Title: A0A5G2R965 (Uncharacterized protein), Sus scrofa

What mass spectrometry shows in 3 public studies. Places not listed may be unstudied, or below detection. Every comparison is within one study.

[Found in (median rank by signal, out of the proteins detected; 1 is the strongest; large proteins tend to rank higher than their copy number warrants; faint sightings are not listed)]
heart left ventricle — rank 1200 of 3500 (1 study)
anterior pituitary cells — rank 2400 of 6400 (1 study)
granulosa cells — rank 1700 of 3100 (1 study)